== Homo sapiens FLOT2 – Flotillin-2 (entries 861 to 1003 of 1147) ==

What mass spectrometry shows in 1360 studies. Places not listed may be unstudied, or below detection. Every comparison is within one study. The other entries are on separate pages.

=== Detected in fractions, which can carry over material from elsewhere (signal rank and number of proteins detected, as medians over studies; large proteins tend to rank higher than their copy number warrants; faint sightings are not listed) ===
* EBV B lymphoblastoid cells, cell surface  rank 420 of 2700 (1 study)
* frontal cortex, extracellular matrix  rank 240 of 900 (1 study)
* MCF7 cells, extracellular vesicles  rank 260 of 940 (1 study)
* bone marrow, extracellular vesicles  rank 260 of 950 (1 study)
* HIPEC cells, extracellular vesicles  rank 410 of 2200 (1 study)
* cerebral cortex, sarkosyl-insoluble fraction  rank 370 of 1800 (1 study)
* U2OS cells, chromatin  rank 480 of 3100 (1 study)
* Huh7 cells, polysomes  rank 290 of 1100 (1 study)
* HIPEC cells, extracellular vesicles (Homo sapiens with Human betaherpesvirus 5)  rank 430 of 2300 (1 study)
* NCCIT cells, membranes  rank 530 of 3400 (1 study)
* HCT116 cells, membranes  rank 510 of 3100 (2 studies, 480 to 550)
* K562 cells, NP-40-soluble fraction  rank 680 of 5400 (1 study)
* fetal cortex cerebroids, insoluble extracellular matrix fraction  rank 480 of 2500 (1 study)
* lung, extracellular vesicles  rank 410 of 1800 (1 study)
* A549 cells, nucleus  rank 380 of 1500 (1 study)
* spinal cord, synaptoneurosomes  rank 730 of 5500 (1 study)
* virions (Human betaherpesvirus 5 with Homo sapiens)  rank 520 of 2800 (1 study)
* trophectoderm stem cells, nanovesicles  rank 450 of 2100 (1 study)
* U2OS cells, mitochondria  rank 460 of 2100 (1 study)
* breast adipose tissue, extracellular vesicles  rank 490 of 2300 (1 study)
* HCT116 cells, extracellular vesicles  rank 360 of 1200 (2 studies, 180 to 540)
* L363 cells, cell surface  rank 560 of 3000 (1 study)
* Jurkat cells, extracellular vesicles  rank 670 of 4100 (2 studies, 340 to 1000)
* KOPN-8 cells, cell surface  rank 490 of 2100 (1 study)
* RPMI 8226 cells, cell surface  rank 570 of 2900 (2 studies, 530 to 600)
* hippocampus, RIPA buffer extract  rank 690 of 4200 (1 study)
* primary NK cells, extracellular vesicles  rank 450 of 1700 (1 study)
* Expi293F cells, extracellular vesicles  rank 580 of 2900 (1 study)
* trophectoderm stem cells, extracellular vesicles  rank 520 of 2300 (1 study)
* BV-173 cells, cell surface  rank 550 of 2500 (1 study)
* angular gyrus, Sarkosyl-soluble fraction  rank 700 of 4000 (1 study)
* MCF7 cells, membrane and organelle fraction  rank 470 of 1800 (1 study)
* MM.1S cells, cell surface  rank 610 of 2900 (1 study)
* bronchial epithelial cells, mucus  rank 720 of 4000 (1 study)
* TOM-1 cells, cell surface  rank 550 of 2300 (1 study)
* ascites, extracellular vesicles  rank 440 of 1500 (1 study)
* SH-SY5Y cells, extracellular neuromelanin-like granules  rank 510 of 1900 (1 study)
* SUP-B15 cells, cell surface  rank 570 of 2300 (1 study)
* U2OS cells, nucleus  rank 470 of 1600 (1 study)
* SEM cells, cell surface  rank 580 of 2400 (1 study)
* HAP1 cells, mitochondria  rank 660 of 2700 (1 study)
* HEK293 cells, Sarkosyl-soluble fraction  rank 740 of 3300 (1 study)
* HEK293 cells, chromatin  rank 860 of 4500 (1 study)
* ASC52telo cells, extracellular vesicles  rank 800 of 3700 (1 study)
* SW480 cells, extracellular vesicles  rank 590 of 2000 (1 study)
* retina, RIPA buffer extract  rank 900 of 4600 (1 study)
* adipocytes, mitochondria  rank 600 of 2000 (1 study)
* engineered vascular tissue, ECM-enriched extract (guanidine)  rank 1200 of 7800 (1 study)
* NCI-H358 cells in decellularized lung scaffold, extracellular matrix extract (Homo sapiens with Rattus norvegicus)  rank 740 of 3000 (1 study)
* ARH-77 cells, cell surface  rank 680 of 2500 (1 study)
* HEK293 cells, nucleoplasm  rank 800 of 3400 (1 study)
* K562 cells, mitochondria soluble fraction  rank 650 of 2200 (1 study)
* liver, microsomes  rank 880 of 3800 (1 study)
* engineered vascular tissue, soluble extract  rank 1300 of 8100 (1 study)
* AMO-1 cells, cell surface  rank 790 of 3000 (2 studies, 650 to 940)
* P493-6 cells, membranes  rank 760 of 2700 (1 study)
* SK-BR-3 cells, membranes  rank 720 of 2500 (1 study)
* RS4;11 cells, cell surface  rank 760 of 2600 (1 study)
* amniotic fluid, extracellular vesicles  rank 950 of 4100 (2 studies, 820 to 1100)
* virions (Zaire ebolavirus with Homo sapiens)  rank 860 of 3300 (1 study)
* nasal epithelial cells, mucus  rank 990 of 4000 (1 study)
* HEK293T cells, microsomes  rank 1300 of 6400 (1 study)
* fibroblasts, nucleus  rank 1300 of 6600 (1 study)
* PNT2 cells, membranes  rank 870 of 3000 (1 study)
* hippocampus, lysis buffer extract  rank 1100 of 4300 (1 study)
* HEK293F cells, nucleus  rank 1200 of 5100 (1 study)
* plasma cells, cell surface  rank 1000 of 3500 (1 study)
* retina, lysis buffer extract  rank 1100 of 4400 (1 study)
* kidney organoids, cellular fraction  rank 1100 of 4100 (1 study)
* fibroblasts, nucleus (Homo sapiens with Murine respirovirus)  rank 1500 of 6600 (1 study)
* IMR-90 cells, soluble fraction  rank 1700 of 7100 (1 study)

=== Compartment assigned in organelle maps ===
* plasma membrane  MRC-5 cells, fibroblasts, HFFF2 cells, U2OS cells, SGBS preadipocytes, iNeurons
* lysosome  Flp-In 293 cells, U2OS cells, HEK293 cells, SGBS adipocytes, A549 cells

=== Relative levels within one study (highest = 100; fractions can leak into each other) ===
* biliary tract cancer cell lines 100, kidney cancer cell lines 93, central nervous system cancer cell lines 82, thyroid cancer cells 82, down to autonomic ganglia cancer cell lines 32
* HCC1419 cells 100, HCC38 cells 67, MCF7 cells 65, BT-20 cells 62, down to MDA-MB-157 cells 54
* Caki-2 cells 100, ECRF24 cells 77, ACHN cells 53, A-498 cells 41, down to Caki-1 cells 37
* EBV B lymphoblastoid cells cell surface 100, BEL-1 cells cell surface 89, TOM-1 cells cell surface 77, KOPN-8 cells cell surface 72, down to REH cells cell surface 36
* UT-7 cells 100, HEL92.1.7 cells 91, SET-2 cells 71, SD-1 cells 66, down to KG-1a cells 6
* SK-MEL-1 cells 100, SH-4 cells 67, RPMI-7951 cells 64, SK-MEL-3 cells 40, down to A375 cells 32
* TALL-104 cells 100, COG-LL-355h cells 84, Kasumi-10 cells 82, COG-LL-319h cells 65, down to PF-382 cells 22
* foreskin fibroblasts 100, embryonic stem cells 45, 2102Ep cells 24
* fractions of trophectoderm stem cells: nanovesicles 100, extracellular vesicles 97, whole 40
* RPE1 cells 100, U2OS cells 86, HEK293T cells 68, HCT116 cells 35
* SNU-387 cells 100, Huh7 cells 82, Hep3B cells 71, HuH-1 cells 64, down to HLE cells 32
* K562 cells 100, A431 cells 86, MCF7 cells 63, NCI-H1975 cells 44, down to Jurkat cells 17
* U266 cells extracellular vesicles 100, MM.1S cells extracellular vesicles 73, H929 cells extracellular vesicles 6
* MIA PaCa-2 cells 100, HPAC cells 72, SW1990 cells 58, PANC-1 cells 39, down to AsPC-1 cells 19
* LNCaP cells 100, A549 cells 80, HepG2 cells 48, MCF7 cells 46, down to Jurkat cells 6
* SNU-387 cells 100, Huh7 cells 83, Hep3B cells 72, HuH-1 cells 65, down to HLE cells 32
* astrocytes 100, GIN8 cells 79, GIN31 cells 57, GIN28 cells 31
* GIN8 cells membranes 100, astrocytes membranes 66, GIN31 cells membranes 58, GIN28 cells membranes 24
* SK-OV-3 cells 100, OVSAHO cells 90, KURAMOCHI cells 69, CaOV3 cells 64, down to ES-2 cells 23
* red blood cells 100, reticulocytes 50, bone marrow reticulocytes 19
* fractions of neural stem cells: nucleus 100, whole 51, cytosol 47
* fractions of DiFi cells: extracellular vesicles 100, heavy extracellular vesicles 8
* fractions of MDA-MB-231 cells: small extracellular vesicles 100, blebbisomes 57, large extracellular vesicles 50, motile vesicles 45

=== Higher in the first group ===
* 6 Gy irradiation (48 h) vs untreated, in PBRM1 knockout cells — human 1BR3-hTERT immortalized fibroblasts — 1.5-fold (n=2)
* 22Rv1 prostate cancer cells vs benign RWPE-1 cells, both in MEM — human 22Rv1 prostate cancer cells vs human RWPE-1 benign prostate epithelial cells — 3.2-fold (n=3)
* RTCB knockout vs non-targeting control, both pre-treated with interferon alpha — human A549 lung adenocarcinoma cells pre-treated with interferon alpha — 1.6-fold (n=4)
* dexamethasone (1 µM, 48 h) vs untreated — human A549 lung adenocarcinoma cells — 1.5-fold (n=4)
* osteogenic induction for 14 days vs growth medium (day 0), mock control cells — human ASC/TERT1 adipose-derived mesenchymal stem cells carrying an empty vector — 1.8-fold (n=3)
* TWS119 (7 µmol/L) vs DMSO — chronically stimulated human primary CD8+ T cells expanded in culture — 1.5-fold (n=3)
* cortical organoids (IDMA medium) vs undifferentiated iPSCs — 10-week cortical organoids differentiated from human induced pluripotent stem cells vs human induced pluripotent stem cells (UCLiOO017-A-1 line) — 1.6-fold (n=3)
* neoplastic parenchyma vs histologically healthy acinar parenchyma — microdissected parenchymal regions of pancreas from pancreatic ductal adenocarcinoma patients — 1.7-fold (n=9)
* gefitinib-resistant HCC827/GR vs parental HCC827 — human HCC827 lung adenocarcinoma cells — 4.5-fold (n=3)
* auranofin vs untreated control — human HCT116 colorectal carcinoma cells — 2.7-fold (n=3)
* CSC-enriched spheroids in serum-free 3D culture vs adherent parental cells in serum-containing medium — human HCT116 colorectal cancer cells — 4.7-fold (n=3)
* MRPS27 knockout vs wild type — human HEK293 cells — 1.9-fold (n=4)
* ATP5F1B knockout vs wild type — human HEK293 cells — 1.5-fold (n=3)
* chronic heat stress 39 °C for 4 days vs 37 °C, wild type — human HEK293T cells — 1.5-fold (n=3)
* chronic heat stress 39 °C for 4 days vs 37 °C, Hsp90α knockout — human HEK293T cells — 1.7-fold (n=3)
* 14 days on 2D polystyrene vs day 0 — CD34-positive hematopoietic stem cells from mobilized peripheral blood of healthy donors, expanded in vitro — 1.6-fold (n=4)
* 14 days on 3D PDMS scaffolds vs day 0 — CD34-positive hematopoietic stem cells from mobilized peripheral blood of healthy donors, expanded in vitro — 1.7-fold (n=4)
* day 12 of hepatogenic differentiation vs day 0 undifferentiated — human induced pluripotent stem cells undergoing hepatogenic differentiation — 2.8-fold (n=4)
* sodium butyrate (0.5 mM, 5 days) vs undifferentiated — human HL-60 clone 15 cells — 1.6-fold (n=4)
* Torin2 (24 h) vs DMSO — human HMC3 microglial cells — 1.6-fold (n=3)
* ionizing radiation-induced senescence vs proliferating cells — human hTERT RPE-1 retinal pigment epithelial cells — 2.5-fold (n=4)
* day 7 vs day 0 of differentiation — human imBMEP-A immortalized bone marrow erythroid progenitor cells — 6-fold (n=8)
* replicative senescent vs proliferative — NP-40-insoluble fraction of human IMR90 lung fibroblasts — 1.5-fold (n=4)
* induced hepatocytes vs iPSCs, both control — induced hepatocytes differentiated from human iPSCs in culture vs human induced pluripotent stem cells — 1.7-fold (n=5)
* day 4 vs day 0 of neuronal differentiation — H9 human embryonic stem cells differentiating into induced neurons by NGN2 induction — 1.5-fold (n=2)
* day 6 vs day 0 of neuronal differentiation — H9 human embryonic stem cells differentiating into induced neurons by NGN2 induction — 1.4-fold (n=2)
* 9 days of differentiation vs undifferentiated iPSCs — human iPSC-derived NGN2-induced glial-free excitatory neurons (igNeurons) differentiated from iPSCs — 2.1-fold (n=3)
* day 40 neurons vs undifferentiated iPSCs — human iPSC-derived NGN2-induced glial-free excitatory neurons (igNeurons) differentiated from iPSCs — 2.9-fold (n=3)
* aneurysm tissue without thrombus vs control aorta — infrarenal abdominal aorta tissue from human adults — 2.3-fold (n=5)
* day 60 vs day 5 of maturation, wild type — human iPSC-derived cardiomyocytes — 2.7-fold (n=3)
* day 60 vs day 5 of maturation, cTnC D65A mutant — human iPSC-derived cardiomyocytes — 2.2-fold (n=3)
* day 17 of differentiation vs day 0 — human induced pluripotent stem cells differentiated into keratinocytes in culture — 1.6-fold (n=5)
* day 7 of neuronal differentiation vs undifferentiated iPSCs — human KOLF2.1J iPSCs differentiated into neurons in culture — 2.2-fold (n=5)
* day 10 of neuronal differentiation vs undifferentiated iPSCs — human KOLF2.1J iPSCs differentiated into neurons in culture — 1.7-fold (n=5)
* day 14 of neuronal differentiation vs undifferentiated iPSCs — human KOLF2.1J iPSCs differentiated into neurons in culture — 1.6-fold (n=5)
* day 21 of neuronal differentiation vs undifferentiated iPSCs — human KOLF2.1J iPSCs differentiated into neurons in culture — 1.7-fold (n=5)
* day 28 of neuronal differentiation vs undifferentiated iPSCs — human KOLF2.1J iPSCs differentiated into neurons in culture — 1.7-fold (n=5)
* day 5 vs day 0 of doxycycline-induced NGN3 differentiation — human NGN3-inducible iPSC-derived neurons (NGN3m line) differentiated in culture — 2.4-fold (n=3)
* day 5 vs day 3 of doxycycline-induced NGN3 differentiation — human NGN3-inducible iPSC-derived neurons (NGN3m line) differentiated in culture — 2.1-fold (n=3)
* day 7 of differentiation vs day 0 iPSCs — human Ff-I01 iPSCs differentiated into hepatocyte-like cells in 2D culture — 1.6-fold (n=3)
* day 9 of differentiation vs day 0 iPSCs — human Ff-I01 iPSCs differentiated into hepatocyte-like cells in 2D culture — 1.6-fold (n=3)
* day 11 of differentiation vs day 0 iPSCs — human Ff-I01 iPSCs differentiated into hepatocyte-like cells in 2D culture — 1.9-fold (n=3)
* day 13 of differentiation vs day 0 iPSCs — human Ff-I01 iPSCs differentiated into hepatocyte-like cells in 2D culture — 2.2-fold (n=3); this study has 2 more such comparisons
* PMA vs untreated, in SNORD127-inactivated cells — human K562 cells with SNORD127 gene inactivated — 1.6-fold (n=3)
* PMA vs untreated, in SNORD98-inactivated cells — human K562 cells with SNORD98 gene inactivated — 1.5-fold (n=4)
* PMA vs untreated, in SNORD91A-inactivated cells — human K562 cells with SNORD91A gene inactivated — 2-fold (n=4)
* MYLIP knockdown vs non-targeting control — lysosomes isolated by Lyso-IP from human K562 CRISPRi cells (total lysosomal extract) — 1.7-fold (n=3)